**Proteome of wild-type mouse bone marrow-derived macrophages after 48 hours of LPS stimulation**

Bone marrow-derived macrophages from wild-type mice were stimulated with bacterial lipopolysaccharide (LPS) for 48 hours and compared with unstimulated cells. Prolonged TLR4 stimulation sustains inflammatory and interferon programmes and changes macrophage metabolism. Part of that change is production of itaconate by aconitate decarboxylase 1 (Acod1).

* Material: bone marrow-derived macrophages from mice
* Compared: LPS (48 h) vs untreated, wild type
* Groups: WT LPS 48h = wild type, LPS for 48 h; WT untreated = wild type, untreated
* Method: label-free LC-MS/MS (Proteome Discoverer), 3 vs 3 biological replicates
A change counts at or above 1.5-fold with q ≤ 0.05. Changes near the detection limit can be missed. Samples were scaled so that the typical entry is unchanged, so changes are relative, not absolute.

Of 3685 proteins compared, 161 were higher and 51 lower in “WT LPS 48h” than in “WT untreated”.

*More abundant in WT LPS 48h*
* Saa3 Serum amyloid A-3 protein [P04918] | 920x
* Acod1 Aconitate decarboxylase 1 [A0A0R4J027] | 160x
* Gbp2 Guanylate-binding protein 2 [Q9Z0E6] | 68x
* Il1rn Interleukin-1 [Q3TBV5] | 51x
* Rab43 Ras-related protein Rab-43 [Q8CG50] | 44x
* Arg2 Arginase-2, mitochondrial [O08691] | 43x
* Rubcn Run domain Beclin-1-interacting and cysteine-rich domain-containing protein [Q80U62] | 23x
* Il1b Interleukin-1 beta [P10749] | 19x
* Isg20 Interferon-stimulated gene 20 kDa protein [Q9JL16] | 18x
* Irf3 Interferon regulatory factor 3 [P70671] | 17x
* Cd302 CD302 antigen [Q9DCG2] | 15x
* Cd38 ADP-ribosyl cyclase/cyclic ADP-ribose hydrolase 1 [P56528] | 14x
* Ifi47 GTP-binding protein [Q61635] | 14x
* Ass1 Argininosuccinate synthase [P16460] | 12x
* Tma16 Translation machinery-associated protein 16 [Q9CR02] | 11x
* Serpinb2 Plasminogen activator inhibitor 2, macrophage [P12388] | 10x
* Inf2 Inverted formin-2 [Q0GNC1] | 10x
* Gbp6 Guanylate-binding protein 6 [A0A0G2JDV3] | 9.7x
* Ireb2 Iron-responsive element-binding protein 2 [Q811J3] | 9.5x
* Bsg Basigin [J3QP71] | 9.3x
* Ikbke Inhibitor of kappaB kinase epsilon [E9PYL6] | 9x
* Hmox1 Heme oxygenase 1 [P14901] | 8.9x
* Sod2 Superoxide dismutase [Mn], mitochondrial [P09671] | 8.4x
* Trex1 Three-prime repair exonuclease 1 [Q91XB0] | 8.4x
* Gm5150 Predicted gene 5150 [Q1AN92] | 7.7x
* Irak3 Interleukin-1 receptor-associated kinase 3 [Q8K4B2] | 7.6x
* Cmpk2 UMP-CMP kinase 2, mitochondrial [Q3U5Q7] | 7.4x
* Pi4k2a Phosphatidylinositol 4-kinase type 2-alpha [Q2TBE6] | 7.2x
* Pla2g7 Platelet-activating factor acetylhydrolase [Q60963] | 7x
* Icam1 Intercellular adhesion molecule 1 [P13597] | 6.5x
* Adgre1 Adhesion G protein-coupled receptor E1 [Q61549] | 6.1x
* Nadk NAD kinase [P58058] | 5.7x
* Ifit3b Interferon-induced protein with tetratricopeptide repeats 3B [E9PV48] | 5.3x
* Hck Tyrosine-protein kinase HCK [P08103] | 5.1x
* Gys1 Glycogen [starch] synthase, muscle [Q9Z1E4] | 5.1x
* Glg1 Golgi apparatus protein 1 [F8WHM5] | 5.1x
* Tbc1d5 TBC1 domain family member 5 [Q80XQ2] | 4.9x
* Isg15 Ubiquitin-like protein ISG15 [Q64339] | 4.9x
* Cd2bp2 CD2 antigen cytoplasmic tail-binding protein 2 [Q9CWK3] | 4.8x
* Parp10 Protein mono-ADP-ribosyltransferase PARP10 [Q8CIE4] | 4.8x
* Phf11 PHD finger protein 11 [A6H5X4] | 4.7x
* Dnajc13 DnaJ heat shock protein family (Hsp40) member C13 [D4AFX7] | 4.7x
* Cfp Properdin [P11680] | 4.7x
* Rnaseh2a Ribonuclease H2 subunit A [Q9CWY8] | 4.6x
* Syne1 Spectrin repeat containing, nuclear envelope 1 [A0A1L1STC6] | 4.6x
* Lcp2 Lymphocyte cytosolic protein 2 [Q60787] | 4.6x
* Prdx5 Peroxiredoxin-5, mitochondrial [P99029] | 4.4x
* Gdpd1 Lysophospholipase D GDPD1 [Q9CRY7] | 4.3x
* Igtp Immunity-related GTPase family M protein 3 [Q9DCE9] | 4.3x
* Ubash3b Ubiquitin-associated and SH3 domain-containing protein B [Q8BGG7] | 4.2x
* Bst2 Bone marrow stromal antigen 2 [Q8R2Q8] | 4.2x
* Tgtp2 T-cell-specific guanine nucleotide triphosphate-binding protein 2 [Q3T9E4] | 4.2x
* Hook2 Protein Hook homolog 2 [Q7TMK6] | 3.9x
* Arg1 Arginase-1 [Q61176] | 3.9x
* Marcksl1 MARCKS-related protein [P28667] | 3.8x
* Ifit2 Ifit2 protein [Q6GTM0] | 3.8x
* Fcgr2b Fc receptor, IgG, low affinity IIb [A0A0B4J1E6] | 3.8x
* Slfn5 Schlafen family member 5 [Q8CBA2] | 3.8x
* Ifit3 Interferon-induced protein with tetratricopeptide repeats 3 [Q64345] | 3.8x
* Tnfaip8 Tumor necrosis factor alpha-induced protein 8 [D3Z325] | 3.8x
* Nfkbib NF-kappa-B inhibitor beta [Q60778] | 3.7x
* Pml Protein PML [Q60953] | 3.7x
* Api5 Apoptosis inhibitor 5 [O35841] | 3.6x
* Phactr4 Phosphatase and actin regulator 4 [Q501J7] | 3.6x
* Abi3 ABI gene family member 3 [Q8BYZ1] | 3.6x
* Ddx6 Probable ATP-dependent RNA helicase DDX6 [P54823] | 3.5x
* Eif2s3y Eukaryotic translation initiation factor 2 subunit 3, Y-linked [Q9Z0N2] | 3.4x
* Nmi N-myc-interactor [O35309] | 3.4x
* Ca13 Carbonic anhydrase 13 [Q9D6N1] | 3.4x
* Nr3c1 Glucocorticoid receptor [P06537] | 3.3x
* Msr1 Macrophage scavenger receptor types I and II [P30204] | 3.2x
* S2bpcox16 Cytochrome c oxidase assembly protein COX16 homolog, mitochondrial [E9PVN6] | 3.2x
* Slc2a1 Solute carrier family 2, facilitated glucose transporter member 1 [P17809] | 3.2x
* Rtn3 Reticulon-3 [Q9ES97] | 3.1x
* Stat1 Signal transducer and activator of transcription [A0A087WSP5] | 3.1x
* Rbms1 RNA binding motif, single stranded interacting protein 1 [E9PZ21] | 3.1x
* B2m Beta-2-microglobulin [P01887] | 3x
* Ptpn1 Tyrosine-protein phosphatase non-receptor type 1 [P35821] | 3x
* Slamf7 SLAM family member 7 [A0A0R4J2D8] | 3x
* Cpt2 Carnitine O-palmitoyltransferase 2, mitochondrial [P52825] | 2.9x
* Tbc1d2b TBC1 domain family member 2B [Q3U0J8] | 2.9x
* Glrx Glutaredoxin-1 [Q9QUH0] | 2.9x
* Arhgap10 Rho GTPase-activating protein 10 [Q6Y5D8] | 2.9x
* Ifit1 Antiviral innate immune response effector IFIT1 [Q64282] | 2.8x
* Mov10 RNA helicase [D3Z3E8] | 2.7x
* Sphk2 Sphingosine kinase 2 [Q9JIA7] | 2.7x
* Cybb NADPH oxidase 2 [Q61093] | 2.7x
* Acsl1 Long-chain-fatty-acid--CoA ligase [D3Z041] | 2.7x
* Vasp Vasodilator-stimulated phosphoprotein [P70460] | 2.7x
* Isoc1 Isochorismatase domain-containing protein 1 [Q91V64] | 2.7x
* Gbp3 Guanylate-binding protein 3 [Q61107] | 2.7x
* Tap2 Antigen peptide transporter 2 [P36371] | 2.7x
* Rab32 Ras-related protein Rab-32 [Q9CZE3] | 2.6x
* Pnp Purine nucleoside phosphorylase [P23492] | 2.6x
* Slfn1 Schlafen family member 1 [Q9Z0I7] | 2.6x
* Stat2 Signal transducer and activator of transcription [Q9QXJ2] | 2.6x
* Shc1 SHC-transforming protein 1 [P98083] | 2.5x
* Snx18 Sorting nexin [Q8C788] | 2.5x
* Slc7a8 Large neutral amino acids transporter small subunit 2 [Q9QXW9] | 2.5x
* H2-K1 H-2 class I histocompatibility antigen, K-B alpha chain [P01901] | 2.5x
* Serpinb9 Leukocyte elastase inhibitor [O08797] | 2.5x
* Rbm12 RNA-binding protein 12 [Q8R4X3] | 2.5x
* Themis2 Protein THEMIS2 [Q91YX0] | 2.5x
* Slc2a6 Solute carrier family 2, facilitated glucose transporter member 6 [Q3UDF0] | 2.5x
* Lrrc25 Leucine-rich repeat-containing protein 25 [Q8K1T1] | 2.5x
* Inpp5b Type II inositol 1,4,5-trisphosphate 5-phosphatase [Q8K337] | 2.4x
* Eif2ak2 Interferon-induced, double-stranded RNA-activated protein kinase [Q03963] | 2.3x
* Oasl1 2'-5'-oligoadenylate synthase-like protein 1 [Q8VI94] | 2.3x
* Dck Deoxycytidine kinase [P43346] | 2.3x
* Ehd1 EH domain-containing protein 1 [Q9WVK4] | 2.2x
* Tapbp Tapasin [Q3TCU5] | 2.2x
* Gbp5 Guanylate-binding protein 5 [Q8CFB4] | 2.1x
* Acp2 Lysosomal acid phosphatase [A0A5F8MPS7] | 2.1x
* Oas1a 2'-5'-oligoadenylate synthase 1A [P11928] | 2.1x
* Pgm1 Phosphoglucomutase-1 [Q9D0F9] | 2.1x
* Gk Glycerol kinase [Q64516] | 2.1x
* Hcls1 Hematopoietic lineage cell-specific protein [P49710] | 2x
* Samhd1 Deoxynucleoside triphosphate triphosphohydrolase SAMHD1 [Q60710] | 2x
* Psme2 Proteasome activator complex subunit 2 [P97372] | 2x
* Rps29 Small ribosomal subunit protein uS14 [P62274] | 1.9x
* Skap2 Src kinase-associated phosphoprotein 2 [Q3UND0] | 1.9x
* Map2k1 Dual specificity mitogen-activated protein kinase kinase 1 [P31938] | 1.8x
* Chordc1 Cysteine and histidine-rich domain-containing protein 1 [Q9D1P4] | 1.8x
* Tmem30a Cell cycle control protein [D3YVV1] | 1.8x
* Psme1 Proteasome activator complex subunit 1 [P97371] | 1.8x
* Gsdmd Gasdermin-D [Q9D8T2] | 1.8x
* Timm50 Mitochondrial import inner membrane translocase subunit TIM50 [Q9D880] | 1.8x
* Rac2 Ras-related C3 botulinum toxin substrate 2 [Q05144] | 1.8x
* Prdx1 Peroxiredoxin-1 [P35700] | 1.8x
* Rasa4 Ras GTPase-activating protein 4 [Q6PFQ7] | 1.7x
* H2-D1 Histocompatibility 2, D region locus 1 [G3UZP7] | 1.7x
* Gas7 Growth arrest specific 7 [F6QB26] | 1.7x
* Sppl2a Signal peptide peptidase-like 2A [Q9JJF9] | 1.7x
* Rhog Rho-related GTP-binding protein RhoG [P84096] | 1.7x
* Dhx58 ATP-dependent RNA helicase DHX58 [Q99J87] | 1.7x
* Rab18 Ras-related protein Rab-18 [P35293] | 1.7x
* Vapb Vesicle-associated membrane protein, associated protein B and C [Q8BH80] | 1.7x
* Dtx3l E3 ubiquitin-protein ligase DTX3L [Q3UIR3] | 1.7x
* Oas3 2'-5'-oligoadenylate synthase 3 [Q8VI93] | 1.7x
* Psmb10 Proteasome subunit beta type-10 [O35955] | 1.6x
* Pfn1 Profilin-1 [P62962] | 1.6x
* Nampt Nicotinamide phosphoribosyltransferase [Q99KQ4] | 1.6x
* Ppib Peptidyl-prolyl cis-trans isomerase B [P24369] | 1.5x

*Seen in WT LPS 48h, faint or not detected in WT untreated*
* Iigp1 Interferon-inducible GTPase 1 [Q9QZ85] | 3/3 replicates
* Ifi205a Interferon-activable protein 205-A [Q8CGE8] | 3/3 replicates
* Slc28a2 Sodium/nucleoside cotransporter 2 [O88627] | 3/3 replicates
* Cd274 Programmed cell death 1 ligand 1 [Q9EP73] | 3/3 replicates
* Phf11b PHD finger protein 11B [B4XVQ1] | 3/3 replicates
* Calhm6 Calcium homeostasis modulator protein 6 [Q8C9E8] | 3/3 replicates
* Tspo Translocator protein [P50637] | 3/3 replicates
* Mmp14 Matrix metalloproteinase-14 [P53690] | 3/3 replicates
* Ccl5 C-C motif chemokine 5 [P30882] | 3/3 replicates
* Exosc2 Exosome complex component RRP4 [Q8VBV3] | 3/3 replicates
* Ly6a Lymphocyte antigen 6A-2/6E-1 [P05533] | 3/3 replicates
* Gcsh Glycine cleavage system H protein, mitochondrial [Q91WK5] | 3/3 replicates
* Fgl2 Fibroleukin [P12804] | 3/3 replicates
* Fundc2 FUN14 domain-containing protein 2 [Q9D6K8] | 3/3 replicates
* Bst1 ADP-ribosyl cyclase/cyclic ADP-ribose hydrolase [A0A0R4J190] | 3/3 replicates
* Sirpb1a Signal-regulatory protein beta 1A [A0A0A6YYP6] | 3/3 replicates
* Pnp2 Purine nucleoside phosphorylase [Q9D8C9] | 3/3 replicates
* Mgst3 Glutathione S-transferase 3, mitochondrial [Q9CPU4] | 3/3 replicates

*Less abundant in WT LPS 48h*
* Mtnd5 NADH-ubiquinone oxidoreductase chain 5 [P03921] | 14x
* Dnmt3a DNA (cytosine-5)-methyltransferase 3A [O88508] | 11x
* Slc9a9 Sodium/hydrogen exchanger 9 [Q8BZ00] | 8.4x
* Hemk2 Methyltransferase HEMK2 [Q6SKR2] | 8x
* Mcm4 DNA replication licensing factor MCM4 [P49717] | 7.6x
* Fcrl2 Fc receptor like 2 [Q9EQY5] | 6.5x
* Kras GTPase KRas [P32883] | 6.2x
* Mcm2 DNA replication licensing factor MCM2 [P97310] | 5.6x
* Mtx2 Metaxin-2 [O88441] | 5.1x
* Rrm1 Ribonucleoside-diphosphate reductase large subunit [P07742] | 5.1x
* Selplg Selectin, platelet (p-selectin) ligand [Q3TA56] | 4.7x
* Btf3l4 Transcription factor BTF3 homolog 4 [Q9CQH7] | 4.6x
* Polr2b DNA-directed RNA polymerase II subunit RPB2 [Q8CFI7] | 4.5x
* Mrpl43 Large ribosomal subunit protein mL43 [Q99N89] | 4x
* Mical1 [F-actin]-monooxygenase MICAL1 [Q8VDP3] | 3.7x
* Ptpn23 Tyrosine-protein phosphatase non-receptor type 23 [Q6PB44] | 3.5x
* Wdr37 WD repeat-containing protein 37 [Q8CBE3] | 3.4x
* Lipa Lysosomal acid lipase/cholesteryl ester hydrolase [Q9Z0M5] | 3.4x
* Arid1a AT rich interactive domain 1A (SWI-like) [E9QAQ7] | 3.1x
* Ftl1 Ferritin [Q9CPX4] | 3x
* Mcm3 DNA replication licensing factor MCM3 [P25206] | 2.9x
* Acadvl Very long-chain specific acyl-CoA dehydrogenase, mitochondrial [P50544] | 2.8x
* Acad8 Acyl-Coenzyme A dehydrogenase family, member 8 [A0A0R4J0P1] | 2.7x
* Gbf1 Golgi-specific brefeldin A-resistance guanine nucleotide exchange factor 1 [Q6DFZ1] | 2.6x
* Mrc1 Macrophage mannose receptor 1 [Q61830] | 2.6x
* Rpa2 Replication protein A 32 kDa subunit [Q62193] | 2.5x
* Ndufa4 Cytochrome c oxidase subunit NDUFA4 [Q62425] | 2.5x
* Snx17 Sorting nexin-17 [Q8BVL3] | 2.4x
* Acot13 Acyl-coenzyme A thioesterase 13 [Q9CQR4] | 2.3x
* Stmn1 Stathmin [P54227] | 2.3x
* Plod1 Procollagen-lysine,2-oxoglutarate 5-dioxygenase 1 [Q9R0E2] | 2.3x
* Ctnnbl1 Beta-catenin-like protein 1 [Q9CWL8] | 2.3x
* Cdk5rap3 CDK5 regulatory subunit-associated protein 3 [Q99LM2] | 2.3x
* Pld3 5'-3' exonuclease PLD3 [O35405] | 2.2x
* Pepd Xaa-Pro dipeptidase [Q11136] | 2.1x
* Rgs10 Regulator of G-protein signaling 10 [Q9CQE5] | 2.1x
* Fcgr3 Fc receptor, IgG, low affinity III [A0A0B4J1M6] | 2.1x
* Dnase2 Deoxyribonuclease-2-alpha [P56542] | 2.1x
* Cox6c Cytochrome c oxidase subunit 6C [Q9CPQ1] | 2x
* Acadm Medium-chain specific acyl-CoA dehydrogenase, mitochondrial [P45952] | 1.9x
* Ahnak AHNAK nucleoprotein (desmoyokin) [E9Q616] | 1.9x
* Cd36 Platelet glycoprotein 4 [Q08857] | 1.9x
* Trap1 Heat shock protein 75 kDa, mitochondrial [Q9CQN1] | 1.8x
* Tmpo Lamina-associated polypeptide 2, isoforms beta/delta/epsilon/gamma [Q61029] | 1.8x
* Mrpl12 Large ribosomal subunit protein bL12m [Q9DB15] | 1.7x
* Hmox2 Heme oxygenase 2 [O70252] | 1.7x
* Lmnb1 Lamin-B1 [P14733] | 1.7x
* Fen1 Flap endonuclease 1 [Q91Z50] | 1.6x
* Stab1 Stabilin 1 [G3X973] | 1.6x
* Cycs Cytochrome c, somatic [P62897] | 1.6x
* Cox5a Cytochrome c oxidase subunit 5A, mitochondrial [P12787] | 1.5x

Saa3, Acod1, Gbp2, Il1rn and Arg2 remain strongly raised, alongside antioxidant and stress proteins such as Sod2 and Hmox1 and the arginine-recycling enzyme Ass1. Several DNA replication proteins are lower (Mcm2, Mcm3, Mcm4, Rrm1, Rpa2), as are the mannose receptor Mrc1 and some respiratory chain subunits. This is consistent with reduced proliferation and an inflammatory rather than alternative activation state.